**NIBAN2 (Niban apoptosis regulator 2) in Bos taurus**

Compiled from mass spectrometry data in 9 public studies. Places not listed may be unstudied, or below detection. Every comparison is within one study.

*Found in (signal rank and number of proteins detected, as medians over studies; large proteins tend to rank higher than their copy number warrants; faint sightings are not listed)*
• rumen epithelium | rank 320 of 3000 (1 study)
• granulosa cells | rank 640 of 4100 (1 study)
• kidney | rank 750 of 5200 (1 study)
• myoblasts | rank 820 of 4800 (1 study)
• submandibular gland | rank 750 of 3100 (1 study)
• endometrial epithelial cells | rank 650 of 1700 (1 study)
• arcuate nucleus | rank 1200 of 4300 (1 study)
• corpus luteum | rank 940 of 1700 (1 study)

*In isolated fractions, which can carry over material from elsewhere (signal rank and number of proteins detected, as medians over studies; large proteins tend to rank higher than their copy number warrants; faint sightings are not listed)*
• uterine fluid, extracellular vesicles | rank 210 of 2100 (1 study)

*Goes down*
• corpus luteum of German Fleckvieh dairy cows; pregnancy month >7 vs month 1-2: 3.3× (n=8)